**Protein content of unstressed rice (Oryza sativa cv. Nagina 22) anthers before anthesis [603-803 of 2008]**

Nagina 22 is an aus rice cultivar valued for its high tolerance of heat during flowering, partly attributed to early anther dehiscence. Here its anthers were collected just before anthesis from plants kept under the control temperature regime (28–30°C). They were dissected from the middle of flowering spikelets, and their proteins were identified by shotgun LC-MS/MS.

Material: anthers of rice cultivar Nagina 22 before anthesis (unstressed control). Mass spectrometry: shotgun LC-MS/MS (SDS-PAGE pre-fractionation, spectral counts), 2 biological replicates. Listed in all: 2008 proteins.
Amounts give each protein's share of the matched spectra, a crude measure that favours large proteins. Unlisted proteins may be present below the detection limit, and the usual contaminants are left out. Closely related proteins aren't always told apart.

| gene or accession | name | amount (%) |
| --- | --- | --- |
| LOC_Os04g01290.1 | proteasome subunit, putative, expressed | 0.046 |
| LOC_Os06g51370.1 | OsSCP38 - Putative Serine Carboxypeptidase homologue, expressed | 0.046 |
| LOC_Os01g67134.1 | ribosomal L18p/L5e family protein, putative, expressed | 0.046 |
| LOC_Os07g13530.1 | ras-related protein, putative, expressed | 0.046 |
| LOC_Os02g35500.1 | NAD binding domain of 6-phosphogluconate dehydrogenase containing protein, expressed | 0.046 |
| LOC_Os01g02880.1 | fructose-bisphospate aldolase isozyme, putative, expressed | 0.046 |
| LOC_Os07g41150.1 | glycerophosphoryl diester phosphodiesterase family protein, putative, expressed | 0.046 |
| LOC_Os09g32650.1 | leucyl-tRNA synthetase, cytoplasmic, putative, expressed | 0.046 |
| LOC_Os04g17050.1 | glutaredoxin family protein, expressed | 0.046 |
| LOC_Os10g39620 | ubiquitin family protein, putative, expressed | 0.046 |
| LOC_Os04g44290.1 | expressed protein | 0.046 |
| LOC_Os06g34040.1 | DJ-1 family protein, putative, expressed | 0.046 |
| LOC_Os10g36780 | OsProCP4 - Putative Lysosomal Pro-x Carboxypeptidase homologue, expressed | 0.046 |
| LOC_Os08g03520.1 | retrotransposon protein, putative, Ty1-copia subclass, expressed | 0.046 |
| CML7 | Probable calcium-binding protein CML7 | 0.046 |
| LOC_Os06g27850.1 | peroxidase precursor, putative, expressed | 0.046 |
| LOC_Os03g10120 | proteasome subunit, putative, expressed | 0.046 |
| LOC_Os02g18550.1 | 40S ribosomal protein S3a, putative, expressed | 0.046 |
| RPL9 | Large ribosomal subunit protein uL6 | 0.046 |
| LOC_Os05g42190.1 | NADPH-dependent FMN reductase domain containing protein, expressed | 0.046 |
| LOC_Os05g11780.1 | mitochondrial carrier protein, putative, expressed | 0.046 |
| LOC_Os02g37862.1 | 60S ribosomal protein L6, putative, expressed | 0.046 |
| LOC_Os05g04960.1 | phosphoglycerate mutase, putative, expressed | 0.046 |
| KOB1 | Probable voltage-gated potassium channel subunit beta | 0.046 |
| LOC_Os02g57180.1 | NADH dehydrogenase 1 alpha subcomplex subunit 9,mitochondrial precursor, putative, expressed | 0.046 |
| D2HGDH | Probable D-2-hydroxyglutarate dehydrogenase, mitochondrial | 0.046 |
| IPP | Soluble inorganic pyrophosphatase | 0.046 |
| Os08g0562700 | Puromycin-sensitive aminopeptidase | 0.046 |
| LOC_Os02g13140.1 | xaa-Pro dipeptidase, putative, expressed | 0.046 |
| LOC_Os03g18570 | 40S ribosomal protein S7, putative, expressed | 0.046 |
| LOC_Os05g51420.3 | hypersensitive-induced response protein, putative, expressed | 0.046 |
| LOC_Os01g57230.1 | BTBN1 - Bric-a-Brac, Tramtrack, Broad Complex BTB domain with non-phototropic hypocotyl 3 NPH3 and coiled-coil domains, expressed | 0.046 |
| LOC_Os03g05980 | 40S ribosomal protein S9-2, putative, expressed | 0.046 |
| LOC_Os10g26130 | phenylalanyl-tRNA synthetase, putative, expressed | 0.046 |
| RPS19A | Small ribosomal subunit protein eS19 | 0.046 |
| LOC_Os11g45730 | pectinesterase, putative, expressed | 0.046 |
| LOC_Os03g02740 | phospholipase D, putative, expressed | 0.046 |
| Os01g0281400 | Coatomer subunit beta-2 | 0.046 |
| LOC_Os12g10580 | ribulose bisphosphate carboxylase large chain precursor, putative, expressed | 0.046 |
| LOC_Os04g54810.1 | beta-D-xylosidase, putative, expressed | 0.046 |
| LOC_Os03g19930 | adenylosuccinate lyase, putative, expressed | 0.046 |
| LOC_Os06g40700.1 | OsSub50 - Putative Subtilisin homologue, expressed | 0.046 |
| LOC_Os02g09840.1 | serine/threonine-protein phosphatase 2A regulatory subunit B subunitbeta, putative, expressed | 0.046 |
| LOC_Os04g46190.1 | ubiquitin carboxyl-terminal hydrolase, family 1, putative, expressed | 0.046 |
| LOC_Os04g46620.1 | T-complex protein, putative, expressed | 0.046 |
| LOC_Os11g41890 | RNA recognition motif containing protein, putative, expressed | 0.046 |
| LOC_Os03g61710 | GHMP kinases ATP-binding protein, putative, expressed | 0.046 |
| LOC_Os06g47000.3 | external NADH-ubiquinone oxidoreductase 1, mitochondrial precursor, putative, expressed | 0.046 |
| LOC_Os06g15360.2 | RAD23 DNA repair protein, putative, expressed | 0.046 |
| CBP31 | Serine carboxypeptidase-like | 0.046 |
| LOC_Os05g42350.1 | ferredoxin--nitrite reductase, putative, expressed | 0.046 |
| LOC_Os08g34720.1 | D-3-phosphoglycerate dehydrogenase, chloroplast precursor, putative, expressed | 0.046 |
| LOC_Os03g21940 | 60S ribosomal protein L19-3, putative, expressed | 0.046 |
| LOC_Os08g44840.1 | transferase family protein, putative, expressed | 0.046 |
| LOC_Os03g17000.2 | NAD dependent epimerase/dehydratase family domain containing protein, expressed | 0.046 |
| LOC_Os07g40620.1 | saccharopine dehydrogenase, putative, expressed | 0.046 |
| LOC_Os04g55410.1 | FGGY family of carbohydrate kinases, putative, expressed | 0.046 |
| LOC_Os11g05410 | Ser/Thr protein phosphatase family protein, putative, expressed | 0.046 |
| LOC_Os08g40790.4 | DNA repair ATPase-related, putative, expressed | 0.046 |
| SODCC1 | Superoxide dismutase [Cu-Zn] 1 | 0.046 |
| LOC_Os01g33300.1 | polygalacturonase, putative, expressed | 0.046 |
| CAB1R | Chlorophyll a-b binding protein 1, chloroplastic | 0.046 |
| LOC_Os06g07090.2 | AP-1 complex subunit gamma-1, putative, expressed | 0.046 |
| LOC_Os12g38000 | 60S ribosomal protein L8, putative, expressed | 0.046 |
| ILL7 | IAA-amino acid hydrolase ILR1-like 7 | 0.046 |
| UAM2 | Probable inactive UDP-arabinopyranose mutase 2 | 0.046 |
| LOC_Os04g55040.1 | vacuolar ATP synthase subunit D 1, putative, expressed | 0.046 |
| LOC_Os03g03720 | glyceraldehyde-3-phosphate dehydrogenase, putative, expressed | 0.046 |
| LOC_Os03g45320 | dehydrogenase, putative, expressed | 0.046 |
| PAG1 | Proteasome subunit alpha type-3 | 0.045 |
| COPE1 | Coatomer subunit epsilon-1 | 0.045 |
| LOC_Os07g03230.1 | eukaryotic translation initiation factor 3 subunit C, putative, expressed | 0.045 |
| LOC_Os07g30790.1 | ubiquinol-cytochrome C chaperone family protein, putative, expressed | 0.042 |
| LOC_Os02g10510.1 | Ubiquitin family domain containing protein, expressed | 0.042 |
| APX4 | Probable L-ascorbate peroxidase 4, peroxisomal | 0.042 |
| LOC_Os06g08770.1 | ruvB-like 2, putative, expressed | 0.042 |
| Os05g0108800 | Cytochrome b5 | 0.042 |
| LOC_Os06g44660.1 | fasciclin-like arabinogalactan precursor protein, putative, expressed | 0.042 |
| LOC_Os03g53800 | periplasmic beta-glucosidase precursor, putative, expressed | 0.042 |
| LOC_Os04g47150.1 | OsSub43 - Putative Subtilisin homologue, expressed | 0.042 |
| LOC_Os07g30840.4 | proteasome subunit, putative, expressed | 0.042 |
| LOC_Os03g62490 | prohibitin-2, putative, expressed | 0.042 |
| LOC_Os01g45274.4 | carbonic anhydrase, chloroplast precursor, putative, expressed | 0.042 |
| LOC_Os09g19710.1 | hypersensitive-induced response protein, putative, expressed | 0.042 |
| AGPS1 | Glucose-1-phosphate adenylyltransferase small subunit 1, chloroplastic/amyloplastic | 0.042 |
| LOC_Os01g72340.1 | beta-galactosidase, putative, expressed | 0.042 |
| LOC_Os03g19890 | NADH dehydrogenase 1 alpha subcomplex subunit 5, putative, expressed | 0.042 |
| CSN6 | COP9 signalosome complex subunit 6 | 0.042 |
| LOC_Os01g54940.1 | dehydrogenase, putative, expressed | 0.042 |
| CPX | Oxygen-dependent coproporphyrinogen-III oxidase, chloroplastic | 0.042 |
| LOC_Os04g38540.2 | aldose 1-epimerase, putative, expressed | 0.042 |
| EIF4A3A | Eukaryotic initiation factor 4A-III homolog A | 0.042 |
| LOC_Os03g02540 | proteasome subunit, putative, expressed | 0.042 |
| LOC_Os02g01030.2 | tetratricopeptide repeat domain containing protein, expressed | 0.042 |
| LOC_Os01g74510.1 | KIP1, putative, expressed | 0.042 |
| Os03g0733400 | Zinc finger BED domain-containing protein RICESLEEPER 2 | 0.042 |
| VDAC1 | Mitochondrial outer membrane protein porin 1 | 0.042 |
| LOC_Os09g24230.1 | haloacid dehalogenase-like hydrolase family protein, putative, expressed | 0.042 |
| LOC_Os02g10520.1 | OsSub12 - Putative Subtilisin homologue, expressed | 0.042 |
| LOC_Os03g38260 | 60S ribosomal protein L19-3, putative, expressed | 0.042 |
| 60SP0 | Large ribosomal subunit protein uL10 | 0.042 |
| LOC_Os06g43760.1 | tRNA synthetase class I, putative, expressed | 0.042 |
| LOC_Os02g32970.1 | hydrolase, alpha/beta fold family protein, putative, expressed | 0.042 |
| LOC_Os08g33460.1 | expressed protein | 0.042 |
| CLPB1 | Chaperone protein ClpB1 | 0.042 |
| LOC_Os08g25090.2 | co-chaperone GrpE protein, putative, expressed | 0.042 |
| LOC_Os08g12840.1 | FabA-like domain containing protein, expressed | 0.042 |
| LOC_Os07g10660.1 | ribosomal protein, putative, expressed | 0.042 |
| ADF1 | Actin-depolymerizing factor 1 | 0.042 |
| LOC_Os08g04460.1 | NADPH-dependent FMN reductase domain containing protein, expressed | 0.042 |
| LOC_Os07g15880.1 | mitochondrial prohibitin complex protein 2, putative, expressed | 0.042 |
| LOC_Os07g43820.1 | glycosyl hydrolase, putative, expressed | 0.042 |
| LOC_Os06g44240.1 | gp176, putative, expressed | 0.042 |
| LOC_Os12g42550 | methyl-CpG binding domain containing protein, putative, expressed | 0.042 |
| CHI | Chalcone--flavanone isomerase | 0.042 |
| LOC_Os02g01920.1 | GHMP kinases ATP-binding protein, putative, expressed | 0.042 |
| LOC_Os07g38270.1 | insulin-degrading enzyme, putative, expressed | 0.042 |
| LOC_Os11g29190 | 40S ribosomal protein S5, putative, expressed | 0.042 |
| LOC_Os02g09450.3 | glycerophosphoryl diester phosphodiesterase family protein, putative, expressed | 0.042 |
| ACLB-1 | ATP-citrate synthase beta chain protein 1 | 0.042 |
| Os01g0505400 | 2-hydroxyacyl-CoA lyase | 0.042 |
| LOC_Os06g39740.1 | ATP synthase subunit beta, putative, expressed | 0.042 |
| LOC_Os08g33720.1 | lactate/malate dehydrogenase, putative, expressed | 0.042 |
| LOC_Os07g08340.2 | pyruvate kinase, putative, expressed | 0.042 |
| LOC_Os03g52840 | serine hydroxymethyltransferase, mitochondrial precursor, putative, expressed | 0.042 |
| LOC_Os03g59440 | dirigent, putative, expressed | 0.042 |
| LOC_Os02g52940.2 | soluble inorganic pyrophosphatase, putative, expressed | 0.042 |
| LOC_Os01g36930.1 | ubiquitin carboxyl-terminal hydrolase 6, putative, expressed | 0.042 |
| DPE1 | 4-alpha-glucanotransferase DPE1, chloroplastic/amyloplastic | 0.042 |
| LOC_Os11g47350 | beta-D-xylosidase, putative, expressed | 0.042 |
| LOC_Os07g17310.1 | B12D protein, putative, expressed | 0.042 |
| ILL1 | IAA-amino acid hydrolase ILR1-like 1 | 0.042 |
| LOC_Os05g34180.1 | hydrolase, NUDIX family, domain containing protein, expressed | 0.042 |
| LOC_Os06g39708.1 | photosystem II P680 chlorophyll A apoprotein, putative, expressed | 0.042 |
| AP25 | Aspartyl protease 25 | 0.042 |
| LOC_Os06g19660.2 | WD domain, G-beta repeat domain containing protein, expressed | 0.042 |
| LOC_Os03g46770 | RNA recognition motif containing protein, expressed | 0.042 |
| LOC_Os07g47700.1 | NAD dependent epimerase/dehydratase family domain containing protein, expressed | 0.042 |
| LOC_Os04g43750.2 | kinase, pfkB family, putative, expressed | 0.042 |
| LOC_Os02g13640.1 | protein phosphatase 1 regulatory subunit SDS22, putative, expressed | 0.042 |
| LOC_Os02g38810.1 | 26S proteasome non-ATPase regulatory subunit 6, putative, expressed | 0.042 |
| Os09g0558000 | Probable protein phosphatase 2C 70 | 0.042 |
| LOC_Os01g03950.1 | glycosyl hydrolase, family 31, putative, expressed | 0.042 |
| LOC_Os05g06460.1 | dihydrolipoyl dehydrogenase, putative, expressed | 0.042 |
| LOC_Os05g08840.1 | DnaK family protein, putative, expressed | 0.042 |
| LOC_Os05g46620.1 | chaperone protein dnaJ 10, putative, expressed | 0.042 |
| NAP1;1 | Nucleosome assembly protein 1;1 | 0.042 |
| PLP1 | Patatin-like protein 1 | 0.042 |
| LOC_Os01g07100.1 | expressed protein | 0.042 |
| LOC_Os08g40110.2 | peptidase, putative, expressed | 0.042 |
| LOC_Os08g07720.1 | transferase family protein, putative, expressed | 0.042 |
| LOC_Os03g01930 | retrotransposon protein, putative, unclassified, expressed | 0.042 |
| LOC_Os02g37580.1 | fimbrin-like protein 2, putative, expressed | 0.042 |
| LOC_Os11g38650 | UDP-glucoronosyl/UDP-glucosyl transferase, putative, expressed | 0.042 |
| LOC_Os01g47550.1 | kinase, pfkB family, putative, expressed | 0.042 |
| LOC_Os02g47590.1 | ornithine carbamoyltransferase, putative, expressed | 0.042 |
| LOC_Os03g02150 | adapitin protein, putative, expressed | 0.042 |
| LOC_Os05g30580.1 | OsSub46 - Putative Subtilisin homologue, expressed | 0.042 |
| LOC_Os07g44650.1 | LYR motif containing protein, putative, expressed | 0.038 |
| LOC_Os01g16190.1 | 26S proteasome non-ATPase regulatory subunit 14, putative, expressed | 0.038 |
| PXG | Peroxygenase | 0.038 |
| LOC_Os01g15830.1 | peroxidase precursor, putative, expressed | 0.038 |
| LOC_Os07g22350.1 | glucose-6-phosphate 1-dehydrogenase, chloroplast precursor, putative, expressed | 0.038 |
| LOC_Os03g28400 | transport protein particle component, Bet3, domain containing protein, expressed | 0.038 |
| LOC_Os03g52490 | nucleic acid binding protein, putative, expressed | 0.038 |
| ACA1 | Calcium-transporting ATPase 1, plasma membrane-type | 0.038 |
| VDAC3 | Mitochondrial outer membrane protein porin 3 | 0.038 |
| LOC_Os07g36465.1 | vacuolar ATP synthase subunit H, putative, expressed | 0.038 |
| LOC_Os03g20860 | expressed protein | 0.038 |
| LOC_Os03g02960 | nascent polypeptide-associated complex subunit alpha, putative, expressed | 0.038 |
| MPK1 | Mitogen-activated protein kinase 1 | 0.038 |
| ISA3 | Isoamylase 3, chloroplastic | 0.038 |
| LOC_Os10g28120 | glycosyl hydrolase, putative, expressed | 0.038 |
| LOC_Os04g42000.1 | 6,7-dimethyl-8-ribityllumazine synthase, chloroplast precursor, putative, expressed | 0.038 |
| LOC_Os01g48280.1 | ubiquitin-conjugating enzyme, putative, expressed | 0.038 |
| ETFA | Electron transfer flavoprotein subunit alpha, mitochondrial | 0.038 |
| LOC_Os05g23950.1 | TRAF-type zinc finger family protein, expressed | 0.038 |
| LOC_Os06g50000.1 | LYR motif containing protein, putative, expressed | 0.038 |
| LOC_Os07g47710.1 | 60S ribosomal protein L22-2, putative, expressed | 0.038 |
| ADK-A | Adenylate kinase 3 | 0.038 |
| LOC_Os09g27420.1 | formate--tetrahydrofolate ligase, putative, expressed | 0.038 |
| Os12g0616900 | Pyruvate dehydrogenase E1 component subunit beta-3, chloroplastic | 0.038 |
| LOC_Os08g33440.1 | 2-oxo acid dehydrogenases acyltransferase domain containing protein, expressed | 0.038 |
| LOC_Os01g61920.1 | Core histone H2A/H2B/H3/H4 domain containing protein, putative, expressed | 0.038 |
| LOC_Os03g46490 | 40S ribosomal protein S21, putative, expressed | 0.038 |
| LOC_Os02g01310.1 | invertase/pectin methylesterase inhibitor family protein, putative, expressed | 0.038 |
| LOC_Os05g43360.1 | NADH dehydrogenase flavoprotein 2, mitochondrial precursor, putative, expressed | 0.038 |
| LOC_Os05g26660.1 | NADH-ubiquinone oxidoreductase, mitochondrial precursor, putative, expressed | 0.038 |
| LOC_Os01g09000.1 | glutaminyl-tRNA synthetase, putative, expressed | 0.038 |
| Os02g0815500 | Alcohol dehydrogenase class-3 | 0.038 |
| LOC_Os08g34780.1 | adenylyl cyclase-associated protein, putative, expressed | 0.038 |
| Os06g0265000 | Asparagine synthetase [glutamine-hydrolyzing] 2 | 0.038 |
| LOC_Os04g55720.1 | D-3-phosphoglycerate dehydrogenase, chloroplast precursor, putative, expressed | 0.038 |
| LOC_Os01g71990.1 | pyrroline-5-carboxylate reductase, putative, expressed | 0.038 |
| LOC_Os06g49860.1 | methyltransferase, putative, expressed | 0.038 |
| LOC_Os08g21660.1 | WD domain, G-beta repeat domain containing protein, expressed | 0.038 |
| LOC_Os08g14330.1 | aldose 1-epimerase, putative, expressed | 0.038 |
| LOC_Os06g01390.1 | acyl-coenzyme A oxidase 1.2, peroxisomal, putative, expressed | 0.038 |
| LOC_Os01g08200.1 | ubiquitin carboxyl-terminal hydrolase 14, putative, expressed | 0.038 |
| DAHPS1 | Phospho-2-dehydro-3-deoxyheptonate aldolase 1, chloroplastic | 0.038 |
| Os12g0604600 | Protein ROOT HAIR DEFECTIVE 3 homolog 1 | 0.038 |